# Fucose 1-phosphate

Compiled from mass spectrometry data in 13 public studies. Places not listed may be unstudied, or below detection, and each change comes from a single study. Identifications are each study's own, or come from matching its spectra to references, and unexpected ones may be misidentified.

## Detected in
* cultured cells (Bacillus subtilis)	1 study
* larva (Danio rerio)	1 study
* cultured cells (Escherichia coli)	1 study
* neutrophils (Homo sapiens)	1 study
* A549 cells (Homo sapiens)	1 study
* glioma stem cells (Homo sapiens)	1 study
* skeletal muscle (Mus musculus)	1 study
* soft tissue sarcoma (Mus musculus)	1 study
* kidney (Mus musculus)	1 study
* hippocampus (Mus musculus)	1 study
* hypothalamus (Mus musculus)	1 study
* medulla (Mus musculus)	1 study
* midbrain (Mus musculus)	1 study
* olfactory bulb (Mus musculus)	1 study
* pons (Mus musculus)	1 study
* thalamus (Mus musculus)	1 study
* basal ganglia (Mus musculus)	1 study
* liver (Mus musculus)	1 study
* extensor digitorum longus muscle (Mus musculus)	1 study
* soleus muscle (Mus musculus)	1 study
* blood serum (Mus musculus)	1 study
* adult female worms (Schistosoma mansoni)	1 study

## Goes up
* 16 weeks vs 3 weeks old — cerebellum of male and female C57BL/6NCrl mice — 2.6-fold (n=16)
* 16 weeks vs 3 weeks old — cerebral cortex of male and female C57BL/6NCrl mice — 2.1-fold (n=16)
* 0.15 mM MnCl2 for 60 min vs untreated, yqgC sodA deletion — Bacillus subtilis CU1065 cells grown in LB — 12-fold (n=3)

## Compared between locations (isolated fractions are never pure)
* cerebellum vs cerebral cortex, both 16 weeks old — Mus musculus — 1.5-fold lower (n=16)